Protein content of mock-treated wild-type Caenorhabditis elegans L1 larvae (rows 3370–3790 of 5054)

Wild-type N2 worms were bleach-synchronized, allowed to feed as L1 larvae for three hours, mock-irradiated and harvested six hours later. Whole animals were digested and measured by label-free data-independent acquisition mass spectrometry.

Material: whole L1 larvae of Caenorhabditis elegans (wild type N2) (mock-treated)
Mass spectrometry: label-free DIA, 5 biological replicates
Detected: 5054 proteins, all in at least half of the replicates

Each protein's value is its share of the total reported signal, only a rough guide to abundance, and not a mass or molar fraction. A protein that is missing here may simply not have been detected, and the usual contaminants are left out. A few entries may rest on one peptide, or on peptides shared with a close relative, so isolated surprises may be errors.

CELE_Y53F4B.14 (TPX2 domain-containing protein): 21 ppm; CELE_Y34B4A.8 (Rho-GAP domain-containing protein): 21 ppm; srgp-1 (Slit-Robo GAP homolog): 21 ppm; C39B5.6 (Glutamyl-tRNA(Gln) amidotransferase subunit B, mitochondrial): 21 ppm; cyld-1 (CYLinDromatosis (Human disease gene) homolog): 21 ppm; far-3 (Fatty Acid/Retinol binding protein): 21 ppm; tol-1 (TOLl (Drosophila) family): 21 ppm; clec-209 (C-type LECtin): 21 ppm; C01C10.2 (Uncharacterized protein): 21 ppm; CELE_F09A5.4 (Mps one binder kinase activator-like 2): 21 ppm; CELE_F54D5.3 (NIM-2 protein): 21 ppm; avr-15 (Ig-like domain-containing protein): 21 ppm; CELE_F35G2.1 (Sulfhydryl oxidase): 21 ppm; CELE_F43G9.4 (PWWP domain-containing protein): 21 ppm; cyl-1 (Cyclin L homolog cyl-1): 21 ppm; CELE_Y55D9A.2 (G-patch domain-containing protein): 21 ppm; nhl-1 (RING finger protein nhl-1): 21 ppm; C54D10.3 (ShKT domain-containing protein): 21 ppm; C01G5.9 (Glycosyltransferase family 92 protein): 21 ppm; tag-353 (Ubiquitin-like domain-containing protein): 21 ppm; ztf-6 (Zinc finger protein ztf-6): 21 ppm; amt-4 (Ammonium transporter): 20 ppm; kbrl-1 (NF-kappa-B inhibitor-interacting Ras-like protein): 20 ppm.
set-26 (Histone-lysine N-methyltransferase set-26): 20 ppm; fmo-5 (Flavin-containing monooxygenase): 20 ppm; CELE_Y71H2AM.3 (E3 ubiquitin-protein ligase E3D): 20 ppm; msh-2 (MSH (MutS Homolog) family): 20 ppm; obr-1 (Oxysterol-binding protein): 20 ppm; CELE_F13D11.4 (NAD-dependent epimerase/dehydratase domain-containing protein): 20 ppm; CELE_F46B6.4 (Hflx-type G domain-containing protein): 20 ppm; pir-2 (Probable tyrosine-protein phosphatase pir-2): 20 ppm; daf-3 (Smad protein daf-3): 20 ppm; ptr-5 (PaTched Related family): 20 ppm; CELE_F52E1.14 (ZP domain-containing protein): 20 ppm; CELE_Y48A6C.4 (Pre-rRNA-processing protein Ipi1 N-terminal domain-containing protein): 20 ppm; CELE_F10G7.10 (Uncharacterized protein): 20 ppm; trpa-1 (Transient receptor potential cation channel subfamily A member 1 homolog): 20 ppm; ttr-39 (TransThyretin-Related family domain): 20 ppm; CELE_ZC434.7 (Cytochrome c oxidase assembly factor 6 homolog): 20 ppm; Y39B6A.34 (COA8 family protein Y39B6A.34, mitochondrial): 20 ppm; CELE_D1043.1 (Integrator complex subunit 7): 20 ppm; C14B9.8 (Probable phosphorylase b kinase regulatory subunit alpha): 20 ppm; smp-1 (Semaphorin-1A): 20 ppm; kbp-2 (KNL (Kinetochore null) Binding Protein): 20 ppm; CELE_R09F10.5 (Neuronal small secreted protein): 20 ppm; fpn-1.1 (FerroPortiN): 20 ppm.
CELE_H20J04.9 (Methyltransferase domain-containing protein): 20 ppm; C37A5.3 (FIP (Fungus-Induced Protein) Related): 20 ppm; kxd-1 (KXDl (KxDL) motif containing homolog): 20 ppm; C35D10.12 (Methyltransferase type 11 domain-containing protein): 20 ppm; cup-5 (Polycystin cation channel PKD1/PKD2 domain-containing protein): 20 ppm; C45E5.4 (Chondroitin ProteoGlycan): 20 ppm; CELE_H21P03.2 (Non-structural maintenance of chromosomes element 4): 20 ppm; CELE_T20F7.1 (C2H2-type domain-containing protein): 20 ppm; pmk-3 (Mitogen-activated protein kinase pmk-3): 20 ppm; mut-16 (MUTator): 20 ppm; CELE_K07A12.1 (Nulp1-pending protein): 20 ppm; CELE_ZK1128.4 (General transcription factor IIH subunit 3): 20 ppm; rrf-1 (RNA-dependent RNA polymerase Family): 20 ppm; sym-2 (RNA-binding protein sym-2): 20 ppm; abhd-3.1 (ABHydrolase Domain containing homolog): 20 ppm; lin-45 (Raf homolog serine/threonine-protein kinase): 20 ppm; B0281.3 (RING-type domain-containing protein): 20 ppm; CELE_Y50D7A.3 (phosphorylase kinase): 20 ppm; marc-6 (MARCH (Membrane-Associated Ring finger (C3HC4)) homolog): 20 ppm; C16E9.1 (VWFA domain-containing protein): 20 ppm; CELE_K07E3.2 (Non-specific serine/threonine protein kinase): 20 ppm; C06H5.6 (Major facilitator superfamily (MFS) profile domain-containing protein): 20 ppm; C15C6.4 (Ribonuclease P protein subunit p29): 20 ppm.
CELE_T01C3.2 (Transcription and mRNA export factor ENY2): 20 ppm; pdr-1 (E3 ubiquitin-protein ligase parkin): 20 ppm; zipt-20 (Zrt (ZRT), Irt-(IRT-) like Protein Transporter): 20 ppm; aspm-1 (Calponin-homology (CH) domain-containing protein): 19 ppm; egl-18 (Putative transcription factor egl-18): 19 ppm; dpf-1 (Dipeptidyl peptidase family member 1): 19 ppm; CELE_D2023.3 (C2 domain-containing protein): 19 ppm; clec-57 (C-type LECtin): 19 ppm; CELE_Y52B11A.3 (Cytochrome-b5 reductase): 19 ppm; CELE_Y48G8AL.13 (TLC domain-containing protein): 19 ppm; dct-11 (DAF-16/FOXO Controlled, germline Tumor affecting): 19 ppm; C01G6.4 (RING-type domain-containing protein): 19 ppm; C44C1.1 (G protein-coupled receptor): 19 ppm; trpp-1 (TRansport Protein Particle): 19 ppm; CELE_Y37E11AL.3 (Retrotransposon gag protein): 19 ppm; CELE_Y105C5A.8 (DUF19 domain-containing protein): 19 ppm; CELE_K11H12.4 (CUB_2 domain-containing protein): 19 ppm; nars-2 (Asparaginyl(N) Amino-acyl tRNA Synthetase): 19 ppm; fbxa-4 (F-box A protein): 19 ppm; C56A3.6 (EF-hand domain-containing protein): 19 ppm; skr-2 (Skp1-related protein): 19 ppm; hcp-4 (CENP-C-like protein HCP-4): 19 ppm; ugt-33 (UDP-GlucuronosylTransferase): 19 ppm.
CELE_F45D3.2 (Homeobox domain-containing protein): 19 ppm; CELE_F11A5.9 (Major facilitator superfamily (MFS) profile domain-containing protein): 19 ppm; CELE_D1014.4 (t-SNARE coiled-coil homology domain-containing protein): 19 ppm; ttr-23 (TransThyretin-Related family domain): 19 ppm; skr-16 (SKp1 Related (Ubiquitin ligase complex component)): 19 ppm; daf-8 (Smad protein daf-8): 19 ppm; CELE_F26A1.1 (Non-structural maintenance of chromosomes element 4): 19 ppm; hmgr-1 (3-hydroxy-3-methylglutaryl coenzyme A reductase): 19 ppm; C09H10.10 (FHA domain-containing protein): 19 ppm; CELE_Y102A11A.6 (Endoplasmic reticulum-Golgi intermediate compartment protein 1): 19 ppm; ipla-7 (Intracelllar PhosphoLipase A family): 19 ppm; CELE_T04C4.1 (UDENN FNIP1/2-type domain-containing protein): 19 ppm; CELE_F53C11.5 (Zf-C3H1 domain-containing protein): 19 ppm; ugt-2 (UDP-GlucuronosylTransferase): 19 ppm; brf-1 (BRF (Transcription factor) homolog): 19 ppm; CELE_Y22D7AL.15 (LITAF domain-containing protein): 19 ppm; CELE_F17C11.11 (Uncharacterized protein): 19 ppm; CELE_Y67H2A.10 (C2H2-type domain-containing protein): 19 ppm; CELE_H40L08.1 (UBX domain-containing protein): 19 ppm; CELE_F52C12.2 (Probable ribosome biogenesis protein CELE_F52C12.2): 19 ppm; eor-1 (EOR-1): 19 ppm; pqn-37 (Prion-like-(Q/N-rich)-domain-bearing protein): 19 ppm; C30F12.2 (ATPase N2B): 19 ppm.
mif-1 (MIF (Macrophage migration Inhibitory Factor) related): 19 ppm; dgk-4 (Diacylglycerol kinase): 19 ppm; sam-4 (BLOC-1-related complex subunit 5): 19 ppm; CELE_T23H2.3 (Transcription termination factor 2): 19 ppm; mage-1 (Melanoma-Associated-antiGEn homolog): 19 ppm; gon-2 (Transient receptor potential channel): 19 ppm; CELE_Y39G10AR.11 (TPR_MLP1_2 domain-containing protein): 19 ppm; CELE_E03H4.8 (COPA/B second beta-propeller domain-containing protein): 19 ppm; acl-6 (Probable glycerol-3-phosphate acyltransferase, mitochondrial): 19 ppm; CELE_Y39A1A.9 (Gamma-tubulin complex component): 19 ppm; CELE_F53F8.4 (Domain of unknown function DB domain-containing protein): 19 ppm; CELE_Y70G10A.3 (Solute carrier organic anion transporter family member): 19 ppm; gst-30 (Glutathione S-Transferase): 19 ppm; tir-1 (NAD(+) hydrolase tir-1): 19 ppm; egl-10 (Regulator of G-protein signaling egl-10): 18 ppm; CELE_T28D9.3 (Phosphatidic acid phosphatase type 2/haloperoxidase domain-containing protein): 18 ppm; CELE_T28D6.3 (Cystatin domain-containing protein): 18 ppm; CELE_ZC506.1 (alpha-1,2-Mannosidase): 18 ppm; CELE_ZK616.3 (CHCH domain-containing protein): 18 ppm; CELE_Y12A6A.1 (TPM domain-containing protein): 18 ppm; lgg-2 (Protein lgg-2): 18 ppm; rgs-2 (Regulator of G-protein signaling rgs-2): 18 ppm; chil-24 (CHItinase-Like): 18 ppm.
C13B4.1 (DOMON domain-containing protein): 18 ppm; CELE_F39G3.3 (Histone H3-K79 methyltransferase): 18 ppm; CELE_W03D8.8 (BAAT/acyl-CoA thioester hydrolase protein): 18 ppm; CELE_VC5.2 (Laminin EGF-like domain-containing protein): 18 ppm; scm-1 (Secretory carrier-associated membrane protein): 18 ppm; taf-10 (Transcription initiation factor TFIID subunit 10): 18 ppm; rad-50 (DNA repair protein rad-50): 18 ppm; glb-19 (GLoBin related): 18 ppm; soap-1 (Sorting Of Apical Proteins): 18 ppm; CELE_ZK1248.11 (E3 SUMO-protein ligase NSE2): 18 ppm; CELE_T25G3.1 (DUF4604 domain-containing protein): 18 ppm; C18F10.7 (Ankyrin repeat domain-containing protein): 18 ppm; CELE_Y38F2AR.3 (Complex I assembly factor TIMMDC1, mitochondrial): 18 ppm; cec-8 (C.Elegans Chromodomain protein): 18 ppm; CELE_T04C9.1 (Rho GTPase-activating protein 26): 18 ppm; CELE_T19E7.6 (SCP2_2 domain-containing protein): 18 ppm; CELE_F41E6.5 (FMN hydroxy acid dehydrogenase domain-containing protein): 18 ppm; mcrs-1 (MCRS1 (Microtubule-binding MiCRoSpherule Protein 1) homolog): 18 ppm; larp-5 (LARP (RNA binding La related protein) homolog): 18 ppm; CELE_R13A1.5 (DUF148 domain-containing protein): 18 ppm; CELE_T09A5.15 (Small integral membrane protein 26): 18 ppm; CELE_F08G12.1 (Rab-like protein 6): 18 ppm; B0303.11 (Solute carrier family 12 protein B0303.11): 18 ppm.
gst-14 (Glutathione S-Transferase): 18 ppm; CELE_W04C9.2 (MICOS complex subunit MIC13): 18 ppm; C24H10.1 (Clc-like protein): 18 ppm; klf-1 (Kruppel-like factor 1): 18 ppm; sqst-1 (SeQueSTosome related): 18 ppm; aat-4 (Amino Acid Transporter): 18 ppm; math-41 (MATH (Meprin-associated Traf homology) domain containing): 18 ppm; CELE_Y105E8B.9 (Beta-glucuronidase): 18 ppm; cyp-37b1 (CYtochrome P450 family): 18 ppm; cyp-33c8 (CYtochrome P450 family): 18 ppm; gro-1 (tRNA isopentenyl transferase): 18 ppm; C38C3.4 (non-specific serine/threonine protein kinase): 18 ppm; CELE_T14B4.3 (VWFA domain-containing protein): 18 ppm; CELE_T11G6.5 (SET domain-containing protein): 18 ppm; par-3 (Partitioning defective protein 3): 18 ppm; CELE_Y73F8A.26 (Leprecan-like alpha-helical domain-containing protein): 18 ppm; CELE_F13B6.3 (PA14 domain-containing protein): 18 ppm; CELE_Y48E1B.8 (Nucleotide-diphospho-sugar transferase domain-containing protein): 18 ppm; unc-76 (UNC-76): 18 ppm; CELE_T03G11.6 (DREV methyltransferase): 18 ppm; die-1 (Dorsal Intercalation and Elongation defect): 18 ppm; C04E12.4 (PAW domain-containing protein): 18 ppm; hum-7 (Heavy chain, Unconventional Myosin): 18 ppm.
CELE_F39H12.1 (Pericentrin): 18 ppm; slo-1 (Calcium-activated potassium channel slo-1): 18 ppm; CELE_T23C6.4 (Caprin-1_dimer domain-containing protein): 18 ppm; CELE_Y66A7A.2 (Ribonuclease P/MRP protein subunit POP5): 18 ppm; CELE_F45E1.2 (Uncharacterized protein): 17 ppm; C03H5.6 (BTB domain-containing protein): 17 ppm; CELE_F44A2.5 (MIF4G domain-containing protein): 17 ppm; CELE_F33A8.6 (PPM-type phosphatase domain-containing protein): 17 ppm; rbr-2 (Lysine-specific demethylase rbr-2): 17 ppm; abt-4 (ABC Transporter family): 17 ppm; CELE_R09F10.3 (Mediator of RNA polymerase II transcription subunit 27): 17 ppm; tag-322 (Uncharacterized protein): 17 ppm; flp-21 (FMRFamide-like neuropeptide 21): 17 ppm; pnk-4 (PaNtothenate Kinase): 17 ppm; ears-2 (Glutamyl(E) Amino-acyl tRNA Synthetase): 17 ppm; abts-2 (Anion transporter ABTS-2): 17 ppm; dapk-1 (Death-associated protein kinase dapk-1): 17 ppm; ztf-27 (Zinc finger putative Transcription Factor family): 17 ppm; C07E3.3 (SH2 domain-containing protein): 17 ppm; crp-1 (Cdc-42 Related Protein): 17 ppm; ufd-3 (Ubiquitin fusion degradation protein 3 homolog): 17 ppm; C17H12.4 (Carboxylesterase type B domain-containing protein): 17 ppm; fbn-1 (EGF-like domain-containing protein): 17 ppm.
CELE_T12A2.1 (Uncharacterized protein): 17 ppm; skr-5 (SKp1 Related (Ubiquitin ligase complex component)): 17 ppm; cyp-32b1 (CYtochrome P450 family): 17 ppm; CELE_Y59C2A.2 (Membralin): 17 ppm; TFIIE-beta (Transcription initiation factor IIE subunit beta): 17 ppm; asd-1 (RNA-binding protein ASD-1): 17 ppm; nlp-20 (Neuropeptide-Like Protein): 17 ppm; nab-1 (Neurabin-1): 17 ppm; CELE_Y45F10D.2 (SEA domain-containing protein): 17 ppm; phat-6 (PHAryngeal gland Toxin-related): 17 ppm; cutl-8 (CUTiclin-Like): 17 ppm; CELE_Y104H12D.2 (Piwi domain-containing protein): 17 ppm; CELE_T10E9.3 (DOMON domain-containing protein): 17 ppm; CELE_R08E3.3 (CCDC22 N-terminal domain-containing protein): 17 ppm; CELE_F13E6.5 (Phosphatidic acid phosphatase type 2/haloperoxidase domain-containing protein): 17 ppm; CELE_Y37D8A.21 (RRM domain-containing protein): 17 ppm; CELE_F55D12.1 (Uncharacterized protein): 17 ppm; CELE_Y55F3AM.9 (Ubiquitin carboxyl-terminal hydrolase): 17 ppm; fkh-9 (Forkhead transcription factor fkh-9): 17 ppm; pqn-20 (Prion-like-(Q/N-rich)-domain-bearing protein): 17 ppm; CELE_Y51A2D.13 (PLD phosphodiesterase domain-containing protein): 17 ppm; orc-5 (ORC (Origin Recognition Complex) subunit): 17 ppm; C36B1.11 (Uncharacterized protein): 17 ppm.
cox-10 (Protoheme IX farnesyltransferase, mitochondrial): 17 ppm; aqp-9 (Aquaporin): 17 ppm; CELE_W06F12.2 (Zinc finger protein): 17 ppm; ced-2 (Cell death abnormality protein 2): 17 ppm; fat-3 (Delta(6)-fatty-acid desaturase fat-3): 17 ppm; ego-1 (Enhancer of Glp-One (Glp-1)): 17 ppm; CELE_K12H6.6 (TLC domain-containing protein): 17 ppm; trpp-12 (TRansport Protein Particle): 17 ppm; rga-1 (Rho GTPase Activating protein): 17 ppm; nhr-46 (Nuclear Hormone Receptor family): 17 ppm; met-1 (Histone-lysine N-methyltransferase): 17 ppm; C42D4.18 (Uncharacterized protein): 17 ppm; gst-21 (Glutathione S-Transferase): 17 ppm; C49H3.6 (Cortactin-binding protein-2 N-terminal domain-containing protein): 17 ppm; magu-2 (MAGUK family): 17 ppm; attf-3 (AT hook Transcription Factor family): 17 ppm; CELE_Y51A2D.18 (Major facilitator superfamily (MFS) profile domain-containing protein): 16 ppm; CELE_F17C11.12 (Major facilitator superfamily (MFS) profile domain-containing protein): 16 ppm; asp-8 (ASpartyl Protease): 16 ppm; CELE_F32B5.7 (VWFD domain-containing protein): 16 ppm; glb-18 (GLoBin related): 16 ppm; B0025.4 (Chromatin modification-related protein MEAF6): 16 ppm; CELE_H12D21.9 (Uncharacterized protein): 16 ppm.
C18D11.1 (Uncharacterized protein): 16 ppm; fhod-1 (Formin HOmology Domain): 16 ppm; hsf-1 (Heat shock transcription factor hsf-1): 16 ppm; CELE_Y73F8A.5 (Uncharacterized protein): 16 ppm; rars-2 (Arginyl(R) Amino-acyl tRNA Synthetase): 16 ppm; vha-7 (V-type proton ATPase 116 kDa subunit a 4): 16 ppm; clec-10 (C-type LECtin): 16 ppm; CELE_T28D6.5 (CUB domain-containing protein): 16 ppm; twk-8 (TWiK family of potassium channels): 16 ppm; CELE_F40F9.10 (tRNA(Phe) (4-demethylwyosine(37)-C(7)) aminocarboxypropyltransferase): 16 ppm; nhr-17 (Nuclear Hormone Receptor family): 16 ppm; CELE_R02D5.3 (Ground-like domain-containing protein): 16 ppm; col-167 (COLlagen): 16 ppm; pdf-2 (Pigment dispersing factor homolog pdf-2): 16 ppm; col-133 (COLlagen): 16 ppm; ate-1 (Arginyl-tRNA--protein transferase 1): 16 ppm; glna-2 (Putative glutaminase 2): 16 ppm; C54E4.5 (Inositol oxygenase): 16 ppm; rgs-7 (Regulator of G-protein signaling rgs-7): 16 ppm; B0001.3 (DUF4210 domain-containing protein): 16 ppm; acl-5 (ACyLtransferase-like): 16 ppm; haf-8 (HAlF transporter (PGP related)): 16 ppm; CELE_Y102A11A.2 (Chromatin-remodeling ATPase INO80): 16 ppm.
CELE_Y92H12BM.1 (WW domain-containing protein): 16 ppm; CELE_Y50D4A.4 (Mic1 domain-containing protein): 16 ppm; tag-241 (Girdin): 16 ppm; npp-26 (Nuclear Pore complex Protein): 16 ppm; egl-19 (Voltage-dependent L-type calcium channel subunit alpha): 16 ppm; cebp-1 (CCAAT/enhancer-binding protein homolog 1): 16 ppm; CELE_F33E11.3 (Protein phosphatase 1 regulatory subunit 21 N-terminal domain-containing protein): 16 ppm; aat-9 (Amino Acid Transporter): 16 ppm; CELE_F59B1.8 (CHK kinase-like domain-containing protein): 16 ppm; CELE_Y38C1AA.9 (EGF-like domain-containing protein): 16 ppm; CELE_F16F9.4 (Alpha/beta hydrolase fold-3 domain-containing protein): 16 ppm; CELE_Y44A6D.3 (Brinker DNA-binding domain-containing protein): 16 ppm; CELE_ZK418.5 (BOS complex subunit TMEM147): 16 ppm; CELE_Y108G3AL.2 (Pre-mRNA-splicing factor 38): 16 ppm; CELE_F52H2.7 (C2 domain-containing protein): 16 ppm; CELE_F20D6.5 (CHK kinase-like domain-containing protein): 16 ppm; pgp-4 (P-GlycoProtein related): 16 ppm; klp-3 (Kinesin-like protein klp-3): 16 ppm; ccz-1 (Vacuolar fusion protein CCZ1 homolog): 16 ppm; aip-1 (Arsenite Inducible Protein): 16 ppm; CELE_Y71H2B.5 (Aminotran_5 domain-containing protein): 16 ppm; cwf-19L2 (CWF19-like protein 2 homolog): 16 ppm; CELE_F52G2.3 (RSD-2 N-terminal domain-containing protein): 16 ppm.
CELE_Y111B2A.10 (C2H2-type domain-containing protein): 16 ppm; CELE_F14H3.6 (Non-structural maintenance of chromosomes element 4): 16 ppm; CELE_K08A2.4 (LIn-8 Domain containing): 16 ppm; CELE_Y48E1B.3 (Geranylgeranyl transferase type-1 subunit beta): 16 ppm; CELE_H25P19.1 (CUE domain-containing protein): 16 ppm; skn-1 (Protein skinhead-1): 15 ppm; ugt-18 (UDP-glucuronosyltransferase): 15 ppm; CELE_W02D7.5 (aralkylamine N-acetyltransferase): 15 ppm; CELE_W03F8.6 (Secreted protein): 15 ppm; hcp-6 (Condensin-2 complex subunit hcp-6): 15 ppm; CELE_F26E4.2 (Tnp_DDE_dom domain-containing protein): 15 ppm; CELE_D1007.8 (Nucleic acid-binding, OB-fold protein): 15 ppm; maa-1 (Membrane Associated Acyl-CoA binding protein): 15 ppm; clec-66 (C-type LECtin): 15 ppm; bli-3 (Dual oxidase 1): 15 ppm; mxl-1 (Max-like protein 1): 15 ppm; lrp-2 (Low-density lipoprotein RecePtor related): 15 ppm; best-19 (Bestrophin homolog): 15 ppm; daf-19 (RFX-like transcription factor daf-19): 15 ppm; CELE_F33G12.2 (WD repeat domain-containing protein 83): 15 ppm; CELE_T27C4.1 (Transmembrane protein): 15 ppm; pde-1 (Probable 3',5'-cyclic phosphodiesterase pde-1): 15 ppm; CELE_Y52B11A.4 (GTP-binding protein GEM): 15 ppm.
faah-3 (Fatty Acid Amide Hydrolase homolog): 15 ppm; B0457.2 (Glycine-rich protein): 15 ppm; CELE_F54D11.4 (Uncharacterized protein): 15 ppm; papl-1 (Purple acid phosphatase): 15 ppm; CELE_Y48G8AL.15 (nucleoside-diphosphate kinase): 15 ppm; snpc-1.1 (SNAPc (Small Nuclear RNA Activating Complex) homolog): 15 ppm; CELE_F56C9.8 (Secreted protein): 15 ppm; cpd-1 (CarboxyPeptidase D family): 15 ppm; C35D10.5 (Ubiquinol-cytochrome c chaperone domain-containing protein): 15 ppm; kbp-1 (KNL (Kinetochore null) Binding Protein): 15 ppm; unc-122 (Olfactomedin-like domain-containing protein): 15 ppm; daf-9 (3-ketosteroid oxygenase): 15 ppm; CELE_K10B3.1 (Small EDRK-rich factor-like N-terminal domain-containing protein): 15 ppm; fbxa-65 (F-box A protein): 15 ppm; hum-2 (Heavy chain, Unconventional Myosin): 15 ppm; comt-4 (Catechol-O-MethylTransferase family): 15 ppm; cat-1 (Uncharacterized protein): 15 ppm; C01A2.2 (Uncharacterized protein): 15 ppm; mlt-3 (SAM domain-containing protein): 15 ppm; enpp-1 (Ectonucleotide pyrophosphatase/phosphodiesterase C27A7.1): 15 ppm; inx-11 (Innexin-11): 15 ppm; glb-25 (GLoBin related): 15 ppm; irg-1 (Protein irg-1): 15 ppm.
CELE_K04A8.1 (Methyltransf_11 domain-containing protein): 15 ppm; B0207.6 (GPN-loop GTPase 2): 15 ppm; C06A12.3 (GSKIP domain-containing protein): 15 ppm; CELE_Y61A9LA.11 (Transcellular chaperone signaling (X)cross tissue): 15 ppm; CELE_F33D11.8 (Neuropeptide): 15 ppm; nhr-86 (Nuclear hormone receptor family member nhr-86): 15 ppm; swd-2.1 (Set1 WD40 repeat protein homolog): 15 ppm; CELE_F59B8.1 (Uncharacterized protein): 15 ppm; CELE_T02E9.5 (Secreted protein): 15 ppm; CELE_F43C11.7 (RING-type domain-containing protein): 15 ppm; cox-16 (Cytochrome c oxidase assembly protein COX16 homolog, mitochondrial): 15 ppm; nape-2 (N-acyl-phosphatidylethanolamine-hydrolyzing phospholipase D 2): 15 ppm; R05D3.12 (Putative DNA topoisomerase 2, mitochondrial): 15 ppm; C27A12.7 (RBR-type E3 ubiquitin transferase): 15 ppm; C07H6.4 (U2 snRNP-associated SURP motif-containing protein): 15 ppm; klp-4 (Kinesin-like protein): 15 ppm; dars-2 (Aspartyl(D) Amino-acyl tRNA Synthetase): 15 ppm; CELE_K11E4.2 (SH2 domain-containing protein): 15 ppm; clec-146 (C-type LECtin): 15 ppm; C47E12.13 (DUF1874 domain-containing protein): 15 ppm; snb-2 (SyNaptoBrevin related): 15 ppm; CELE_W04B5.5 (non-specific serine/threonine protein kinase): 15 ppm; clec-1 (C-type LECtin): 15 ppm.
CELE_F34D10.4 (C2H2-type domain-containing protein): 15 ppm; clec-5 (C-type LECtin): 15 ppm; CELE_Y56A3A.31 (SOSS complex subunit A homolog): 15 ppm; CELE_Y50D4C.3 (Survival of motor neuron-related-splicing factor 30): 15 ppm; CELE_T12G3.2 (Protein kinase domain-containing protein): 15 ppm; CELE_F52B11.5 (FTH domain-containing protein): 15 ppm; mdt-31 (Mediator of RNA polymerase II transcription subunit 31): 15 ppm; CELE_R05A10.2 (Secreted phosphoprotein 1): 15 ppm; CELE_T06A1.5 (Glycosyltransferase family 92 protein): 14 ppm; taf-3 (TAF (TBP-associated transcription factor) family): 14 ppm; dmd-7 (DM (Doublesex/MAB-3) Domain family): 14 ppm; C34D10.2 (C3H1-type domain-containing protein): 14 ppm; CELE_Y20F4.4 (C2H2-type domain-containing protein): 14 ppm; acox-1.3/acox-1.4 (Acyl-coenzyme A oxidase acox-1.3): 14 ppm; CELE_T12E12.3 (Double-strand telomeric DNA-binding proteins 2): 14 ppm; ptc-1 (Protein patched homolog 1): 14 ppm; CELE_ZK1055.6 (Protein F37C4.5): 14 ppm; arrd-10 (ARRestin Domain protein): 14 ppm; tdpo-1 (Probable tyrosyl-DNA phosphodiesterase): 14 ppm; C10B5.3 (Uncharacterized protein): 14 ppm; CELE_F23H11.4 (Rho-GAP domain-containing protein): 14 ppm; ubc-23 (UBiquitin Conjugating enzyme): 14 ppm; C11H1.8 (Uncharacterized protein): 14 ppm.
CELE_F40F8.4 (Fatty-acid and retinol-binding protein 1): 14 ppm; mth-1 (MeTHuselah (Drosophila aging-associated GPCR) homolog): 14 ppm; CELE_Y51H7C.5 (Fe2OG dioxygenase domain-containing protein): 14 ppm; CELE_F35H10.2 (SnoaL-like domain-containing protein): 14 ppm; CELE_Y53G8AR.7 (Major facilitator superfamily (MFS) profile domain-containing protein): 14 ppm; sym-4 (WD repeat-containing protein 44): 14 ppm; CELE_F28E10.1 (Flocculation protein FLO11-like): 14 ppm; cyp-34a9 (CYtochrome P450 family): 14 ppm; C05D9.9 (TransThyretin-Related family domain): 14 ppm; CELE_F17H10.1 (GPI inositol-deacylase): 14 ppm; CELE_Y39H10A.6 (CTLH domain-containing protein): 14 ppm; CELE_Y69A2AR.22 (SCP domain-containing protein): 14 ppm; CELE_R07B7.9 (Lipase_GDSL domain-containing protein): 14 ppm; icp-1 (InCenP homolog): 14 ppm; CELE_T19B10.8 (GPI inositol-deacylase): 14 ppm; CELE_K09E4.3 (Arginine-hydroxylase NDUFAF5, mitochondrial): 14 ppm; C04F12.1 (Piwi domain-containing protein): 14 ppm; CELE_ZK287.7 (RNA_ligase domain-containing protein): 14 ppm; CELE_F52H2.1 (JmjC domain-containing protein): 14 ppm; haf-2 (HAlF transporter (PGP related)): 14 ppm; CELE_F13G3.6 (Glycosyltransferase 2-like domain-containing protein): 14 ppm; mml-1 (Protein WBSCR14 homolog): 14 ppm; arrd-7 (ARRestin Domain protein): 14 ppm.
CELE_K03H6.2 (Fungal lipase-type domain-containing protein): 14 ppm; CELE_F55G11.8 (CUB-like domain-containing protein): 14 ppm; oxi-1 (OXidative stress Induced): 14 ppm; pha-1 (Pha-1 protein): 14 ppm; pitp-1 (PhosphatidylInositol Transfer Protein family): 14 ppm; math-24 (MATH (Meprin-associated Traf homology) domain containing): 14 ppm; CELE_F56A8.5 (F-box domain-containing protein): 14 ppm.